# CELE_F53C3.13 (Phosphatidic acid phosphatase type 2/haloperoxidase domain-containing protein), Caenorhabditis elegans [H2KZD2]

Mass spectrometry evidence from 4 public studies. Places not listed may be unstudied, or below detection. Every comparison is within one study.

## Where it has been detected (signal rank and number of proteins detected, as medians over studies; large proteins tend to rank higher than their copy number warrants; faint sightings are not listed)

• whole body — no. 2100 of 4900 (2 studies, 1600 to 2500)
• young adult — no. 3600 of 5400 (1 study)

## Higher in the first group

• day 15 vs day 1 of adulthood, wild type — whole adult C. elegans worms — 1.9x (n=4)
• cisplatin (300 ug/ml, 6 h) vs untreated — 1-day-old adult Caenorhabditis elegans wild-type worms — 1.4x (n=4)

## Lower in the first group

• UV-B (60 mJ/cm2, 6 h) vs mock treatment — whole L1 larvae of Caenorhabditis elegans (wild type N2) — 2.1x (n=5)